LOC696692 – Transcription elongation factor A protein-like 3, Macaca mulatta [F7E6X9]

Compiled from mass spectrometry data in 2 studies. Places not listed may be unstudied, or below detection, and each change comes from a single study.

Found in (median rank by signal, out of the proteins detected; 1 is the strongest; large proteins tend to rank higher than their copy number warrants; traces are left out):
- dorsolateral prefrontal cortex	#730 of 1100 (1 study)
- entorhinal cortex	#820 of 1300 (1 study)
- primary visual cortex	#800 of 1200 (1 study)

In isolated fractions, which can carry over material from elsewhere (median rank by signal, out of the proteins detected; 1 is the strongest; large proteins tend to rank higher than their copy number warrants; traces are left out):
- prefrontal cortex, heat-stable fraction	#62 of 1200 (1 study)